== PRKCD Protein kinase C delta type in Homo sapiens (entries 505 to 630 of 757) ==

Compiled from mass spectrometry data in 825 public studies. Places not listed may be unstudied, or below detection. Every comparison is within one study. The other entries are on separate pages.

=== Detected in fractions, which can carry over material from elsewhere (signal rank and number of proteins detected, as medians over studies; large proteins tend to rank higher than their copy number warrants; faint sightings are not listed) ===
fibroblasts, cytosol (Homo sapiens with Murine respirovirus); rank 760 of 5900 (1 study)
saliva, extracellular vesicles; rank 330 of 1100 (1 study)
A549 cells, early endosomes (Homo sapiens with Influenza A virus); rank 930 of 7400 (1 study)
fibroblasts, cytosol; rank 860 of 6100 (1 study)
SK-BR-3 cells, membranes; rank 610 of 2500 (1 study)
HEK293T cells, microsomes; rank 990 of 6400 (1 study)
MOLM-14 cells, extracellular vesicles; rank 670 of 2800 (1 study)
bronchial epithelial cells, mucus; rank 820 of 4000 (1 study)
nasal epithelial cells, mucus; rank 840 of 4000 (1 study)
amniotic fluid, extracellular vesicles; rank 840 of 3400 (1 study)
PC-3 cells, membranes; rank 1000 of 4600 (1 study)
induced pluripotent stem cells, mitochondria-enriched membranes; rank 890 of 3300 (1 study)
metastatic melanoma tissue, extracellular vesicles; rank 1300 of 6000 (1 study)
HEK293 cells, soluble fraction; rank 1100 of 4200 (1 study)
A549 cells, late endosomes (Homo sapiens with Influenza A virus); rank 1500 of 7200 (1 study)
HEK293T cells, extracellular vesicles; rank 1200 of 4200 (1 study)
fibroblasts, organelles (Homo sapiens with Murine respirovirus); rank 1500 of 6700 (1 study)
fibroblasts, organelles; rank 1500 of 6700 (1 study)
HCT116 cells, nucleus; rank 1400 of 4700 (1 study)

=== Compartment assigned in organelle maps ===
plasma membrane; U2OS cells, HEK293 cells, CFBE41o- cells
cytosol; SGBS adipocytes, SGBS preadipocytes, THP-1 cells

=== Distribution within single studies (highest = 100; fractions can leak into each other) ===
skin cancer cell lines 100, haematopoietic and lymphoid cancer cell lines 85, pleura cancer cell lines 79, breast cancer cell lines 65, down to bone cancer cell lines 19
SK-BR-3 cells 100, MCF7 cells 57, LCC2 cells 48, HCC1569 cells 44, down to BT-549 cells 24
MDA-MB-453 cells 100, HCC2157 cells 91, SUM185PE cells 86, HCC1937 cells 71, down to BT-549 cells 31
Kupffer cells 100, liver sinusoidal endothelial cells 5, hepatic stellate cells 2
THP-1 cells 100, SKM-1 cells 98, OCI-AML3 cells 81, OCI-AML2 cells 68, down to KG-1a cells 1
SK-MEL-3 cells 100, G-361 cells 65, A375 cells 47, RPMI-7951 cells 24, down to SK-MEL-1 cells 18
COG-LL-356h cells 100, CCRF-SB cells 95, Kasumi-10 cells 52, TALL-104 cells 51, down to DND-41 cells 9
SK-BR-3 cells membranes 100, Caco-2 cells membranes 52, PNT2 cells membranes 13
CAL-33 cells 100, HEK293T cells 87, Jurkat cells 44, SK-N-AS cells 26
adipocytes 100, white adipose tissue 59, stromal vascular fraction 34
HCT116 cells 100, HEK293T cells 78, U2OS cells 52, RPE1 cells 40
Huh7 cells 100, Hep3B cells 94, HuH-6 cells 87, HepG2 cells 86, down to HLF cells 5
MCF7 cells 100, SK-MEL-2 cells 60, SK-MEL-147 cells 43, A431 cells 39, down to BLM cells 13
AsPC-1 cells 100, HPAC cells 54, SW1990 cells 29, MIA PaCa-2 cells 19, down to PANC-1 cells 13
MCF7 cells 100, LNCaP cells 72, RKO cells 50, HEK293 cells 26, down to GAMG cells 6
Huh7 cells 100, Hep3B cells 93, Huh-6 cells 87, HepG2 cells 86, down to HLF cells 5
NOMO-1 cells 100, K562 cells 17, MOLM-16 cells 9
fractions of HEK293T cells: microsomes 100, REEP5-positive ER membrane vesicles 54, whole 31
fractions of HEK293T cells: microsomes 100, SEC61b-positive ER membrane vesicles 46, whole 41

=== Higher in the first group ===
22Rv1 prostate cancer cells vs benign RWPE-1 cells, both in MEM [human 22Rv1 prostate cancer cells vs human RWPE-1 benign prostate epithelial cells]: 3x (n=3)
dexamethasone (1 µM, 48 h) vs untreated [human A549 lung adenocarcinoma cells]: 2.7x (n=4)
24 h after induction vs uninduced, both DMSO vehicle [chromatin fraction of human BLaER1 cells]: 3.6x (n=3)
SARS-CoV-2 infection (24 h) vs mock [human Calu-3 cells]: 1.5x (n=3)
differentiated cells vs stem cells [differentiated epithelial cells of human colon organoids grown in vitro vs stem cells of human colon organoids grown in vitro]: 1.8x (n=3)
60 days of differentiation vs undifferentiated stem cells [human neocortex-derived neuroepithelial stem cell cultures]: 6.3x (n=3)
90 days of differentiation vs undifferentiated stem cells [human neocortex-derived neuroepithelial stem cell cultures]: 11x (n=3)
120 days of differentiation vs undifferentiated stem cells [human neocortex-derived neuroepithelial stem cell cultures]: 2.3x (n=2)
rosiglitazone vs solvent control [adipocytes differentiated in culture from stromal vascular fraction cells of human subcutaneous adipose tissue]: 1.9x (n=7)
embryoid bodies vs iPSCs [embryoid bodies differentiated from human hi12 iPSCs vs human hi12 induced pluripotent stem cells]: 1.3x (n=3)
polychromatophilic stage vs late basophilic stage [FACS-sorted erythroid cells from in vitro differentiation of human CD34+ hematopoietic stem and progenitor cells]: 1.8x (n=4)
orthochromatic stage vs polychromatophilic stage [FACS-sorted erythroid cells from in vitro differentiation of human CD34+ hematopoietic stem and progenitor cells]: 1.9x (n=4)
neoplastic parenchyma vs histologically healthy acinar parenchyma [microdissected parenchymal regions of pancreas from pancreatic ductal adenocarcinoma patients]: 1.5x (n=9)
14 days on 2D polystyrene vs day 0 [CD34-positive hematopoietic stem cells from mobilized peripheral blood of healthy donors, expanded in vitro]: 2.1x (n=4)
25 µM mitragynine (24 h) vs DMSO vehicle [human HT-29 colorectal adenocarcinoma cells]: 1.6x (n=5)
50 µM mitragynine (24 h) vs DMSO vehicle [human HT-29 colorectal adenocarcinoma cells]: 1.9x (n=5)
replicative senescent vs proliferative [NP-40-soluble fraction of human IMR90 lung fibroblasts]: 1.8x (n=4)
hydrogen peroxide (2 h, lysed 24 h later) vs untreated [proliferative early-passage human IMR90 lung fibroblasts]: 1.9x (n=3)
replicative senescence vs proliferative cells [human IMR90 lung fibroblasts]: 1.5x (n=4)
Ngn2-induced neurons (18 days) vs hiPSCs [human hiPSC-derived Ngn2-induced neurons vs human hiPSCs]: 6.2x (n=2)
day 40 neurons vs undifferentiated iPSCs [human iPSC-derived NGN2-induced glial-free excitatory neurons (igNeurons) differentiated from iPSCs]: 6.1x (n=3)
TNFα and IL-1β stimulation (7 days) vs unstimulated [small extracellular vesicles from the supernatant of human iPSC-derived astrocytes]: quantified only in TNFα+IL-1β D7 (n=5)
day 3 vs day 0 of doxycycline-induced NGN3 differentiation [human NGN3-inducible iPSC-derived neurons (NGN3m line) differentiated in culture]: 2.2x (n=3)
day 5 vs day 0 of doxycycline-induced NGN3 differentiation [human NGN3-inducible iPSC-derived neurons (NGN3m line) differentiated in culture]: 4.5x (n=3)
day 5 vs day 3 of doxycycline-induced NGN3 differentiation [human NGN3-inducible iPSC-derived neurons (NGN3m line) differentiated in culture]: 1.8x (n=3)
day 4 of differentiation vs day 0 iPSCs [human Ff-I01 iPSCs differentiated into hepatocyte-like cells in 2D culture]: 1.7x (n=2)
day 11 of differentiation vs day 0 iPSCs [human Ff-I01 iPSCs differentiated into hepatocyte-like cells in 2D culture]: 1.4x (n=3)
day 13 of differentiation vs day 0 iPSCs [human Ff-I01 iPSCs differentiated into hepatocyte-like cells in 2D culture]: 2x (n=3)
day 17 of differentiation vs day 0 iPSCs [human Ff-I01 iPSCs differentiated into hepatocyte-like cells in 2D culture]: 5.5x (n=2)
day 21 of differentiation vs day 0 iPSCs [human Ff-I01 iPSCs differentiated into hepatocyte-like cells in 2D culture]: 4x (n=3)
basal-out suspension culture vs Matrigel culture, both in differentiation medium for 6 days [human jejunal enteroids derived from adult stem cells]: 3.4x (n=4)
apical-out suspension culture vs Matrigel culture, both in differentiation medium for 6 days [human jejunal enteroids derived from adult stem cells]: 5x (n=4)
CTL019 CAR-T cells (3 days) vs no CAR-T cells, non-targeting control [human JeKo-1 mantle cell lymphoma cells with CRISPR activation]: 1.6x (n=3)
pitavastatin (24 h) vs DMSO, in LacZ-expressing cells [chronically BRAF-inhibitor adapted human K029A melanoma cells]: 1.3x (n=3)
chromophobe renal cell carcinoma tumour vs adjacent healthy kidney tissue [adjacent non-tumour kidney tissue from patients with chromophobe renal cell carcinoma]: quantified only in chRCC tumour (n=10)
hepatocellular carcinoma tumor vs adjacent non-tumor tissue [liver tissue from patients with hepatocellular carcinoma]: 2.1x (n=124)
lymphocyte-rich hepatocellular carcinoma vs adjacent normal tissue [formalin-fixed paraffin-embedded liver tissue from patients with hepatocellular carcinoma]: 2.6x (n=13)
LNCaP prostate cancer cells vs benign RWPE-1 cells, both in MEM [human LNCaP prostate cancer cells vs human RWPE-1 benign prostate epithelial cells]: 4x (n=3)
10 nM R1881 vs ethanol vehicle [human LNCaP cells grown in charcoal-stripped serum medium]: 2.4x (n=3)
long-term estrogen-deprived (LTED) vs parental, both serum-starved and unstimulated [human MCF7 breast cancer cells]: 2.1x (n=3)
tamoxifen-resistant (TAMR) vs parental, both serum-starved and unstimulated [human MCF7 breast cancer cells]: 2x (n=3)
long-term estrogen-deprived (LTED) cells in their own estrogen-free medium vs parental cells in normal medium [human MCF7 breast cancer cells]: 2.8x (n=3)
tamoxifen-resistant (TAMR) cells with 4-hydroxytamoxifen vs parental cells in normal medium [human MCF7 breast cancer cells]: 2.4x (n=3)
long-term estrogen deprivation vs parental regular medium [human MCF7 breast cancer cells]: 2.7x (n=3)
palbociclib (7 days) vs DMSO, in serum-containing medium [human MDA-MB-231 breast cancer cells]: 1.5x (n=2)
palbociclib (7 days) vs DMSO, serum-free medium for the last 24 h [human MDA-MB-231 breast cancer cells]: 1.4x (n=3)
radioresistant vs parental (radiosensitive) [human MDA-MB-231 triple-negative breast cancer cells]: 1.5x (n=3)
interferon gamma (M1 polarisation) vs M-CSF-only control [surface proteins of human monocyte-derived macrophages differentiated in culture from CD14+ blood monocytes]: 1.5x (n=2)
pancreatic ductal adenocarcinoma vs normal [formalin-fixed paraffin-embedded pancreas tissue from people]: 1.8x (n=9)
day 59 duct-like organoids vs day 13 pancreatic progenitors [pancreatic cells differentiated in vitro from human embryonic stem cell line HUES8]: 3.4x (n=3)
PC3 prostate cancer cells vs benign RWPE-1 cells, both in MEM [human PC3 prostate cancer cells vs human RWPE-1 benign prostate epithelial cells]: 1.9x (n=3)
doxycycline-induced EWSR1-FLI1 knockdown vs untreated [human POE Ewing sarcoma cells with doxycycline-inducible EWSR1-FLI1 shRNA]: 1.6x (n=3)
rosiglitazone vs DMSO (4 days) [in vitro differentiated human SGBS adipocytes]: 1.9x (n=4)
10 µM TBBPS vs DMSO (4 days) [in vitro differentiated human SGBS adipocytes]: 1.9x (n=4)
10 µM TCBPS vs DMSO (4 days) [in vitro differentiated human SGBS adipocytes]: 1.7x (n=4)
rosiglitazone vs DMSO (8 days) [in vitro differentiated human SGBS adipocytes]: 2.3x (n=3); this study has 2 more such comparisons
2 days after wounding vs 1 day after wounding [full-thickness skin biopsies from leg wounds of healthy older adults]: 1.8x (n=14)
7 days after wounding vs 1 day after wounding [full-thickness skin biopsies from leg wounds of healthy older adults]: 1.6x (n=14)
500 nM decitabine vs untreated [human SKOV3-IP1 ovarian cancer cells]: 1.5x (n=3)
periprosthetic joint infection vs non-infectious arthroplasty failure [sonicate fluid from arthroplasty components removed at revision surgery from people]: 7.7x (n=24)
TNF plus cycloheximide (4 h) vs before treatment [culture supernatant of human THP-1 cells]: 6.2x (n=4)
TNF plus cycloheximide (24 h) vs before treatment [culture supernatant of human THP-1 cells]: 2.4x (n=4)
reconditioning with whole blood vs decellularized [tissue-engineered human veins]: 2.7x (n=15)

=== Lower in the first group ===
long-term zinc treatment vs untreated [human 22Rv1 prostate cancer cells]: 3.1x (n=3)
EBV infection (4 days) vs uninfected [primary B cells isolated from human peripheral blood and cultured]: 1.3x (n=3)
ML-792 (SUMOi) vs DMSO, 24 h after induction [chromatin fraction of human BLaER1 cells]: 1.7x (n=3)
colon tumour vs non-tumour mucosa [extracellular vesicles isolated from the interstitium of human colon tissue]: 1.9x (n=10)
cortical organoids (IDMA medium) vs undifferentiated iPSCs [10-week cortical organoids differentiated from human induced pluripotent stem cells vs human induced pluripotent stem cells (UCLiOO017-A-1 line)]: 1.9x (n=3)
FBL knockdown vs scrambled control, 96 h [cultured human cells]: 1.4x (n=3)
Barrett's esophagus vs normal esophagus [esophageal biopsies from humans]: 56x (n=5)
AAV5 triple transfection (72 h) vs mock transfection [human FreeStyle 293-F (HEK293) suspension cells]: 2.5x (n=3)
ATP5MG-tFT expression vs no fusion protein [human HEK293 Flp-In T-REx cells]: 2.4x (n=4)
chronic heat stress 39 °C for 4 days vs 37 °C, Hsp90α knockout [human HEK293T cells]: 1.5x (n=3)
Inflachromene (5 days) vs untreated [proliferative early-passage human IMR90 lung fibroblasts]: 1.8x (n=3)
DMAG-17 (3 days) vs untreated [proliferative early-passage human IMR90 lung fibroblasts]: 2.9x (n=3)
day 6 vs day 0 of neuronal differentiation [H9 human embryonic stem cells differentiating into induced neurons by NGN2 induction]: 1.5x (n=2)
day 8 vs day 0 of neuronal differentiation [H9 human embryonic stem cells differentiating into induced neurons by NGN2 induction]: 1.4x (n=2)
day 7 of neuronal induction vs undifferentiated iPSCs [human iPSC-derived cells carrying doxycycline-inducible NGN2, cultured feeder-free]: 3x (n=3)
day 14 of neuronal induction vs undifferentiated iPSCs [human iPSC-derived cells carrying doxycycline-inducible NGN2, cultured feeder-free]: 2.5x (n=3)
day 60 vs day 5 of maturation, wild type [human iPSC-derived cardiomyocytes]: quantified only in WT day 5 (n=3)
chronic BRAF-inhibitor resistant vs parental, both DMSO-treated [human K029A melanoma cells]: 1.4x (n=3)
PMA vs untreated, in SNORD98-inactivated cells [human K562 cells with SNORD98 gene inactivated]: 1.5x (n=4)
differentiation day 1 (24 h) vs proliferating myoblasts (day -1) [immortalized human KM155C25 skeletal muscle satellite cells]: 1.3x (n=3)
differentiation day 2 (48 h) vs proliferating myoblasts (day -1) [immortalized human KM155C25 skeletal muscle satellite cells]: 1.5x (n=3)
differentiation day 3 (72 h) vs proliferating myoblasts (day -1) [immortalized human KM155C25 skeletal muscle satellite cells]: 1.7x (n=3)
differentiation day 4 (96 h) vs proliferating myoblasts (day -1) [immortalized human KM155C25 skeletal muscle satellite cells]: 1.8x (n=3)